**Zea mays LOC100282625 – Aminotransferase class I/classII domain-containing protein**

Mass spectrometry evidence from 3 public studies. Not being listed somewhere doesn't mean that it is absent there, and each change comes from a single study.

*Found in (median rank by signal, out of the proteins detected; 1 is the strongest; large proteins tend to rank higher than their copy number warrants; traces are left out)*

- leaf | #170 of 1400 (2 studies, 36 to 300)
- root | #900 of 1700 (2 studies, 580 to 1200)

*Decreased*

- leaves of popcorn maize seedlings of the osmotic-sensitive inbred line 1877-3 | PEG osmotic stress vs control in sensitive line | 2.2x (n=3)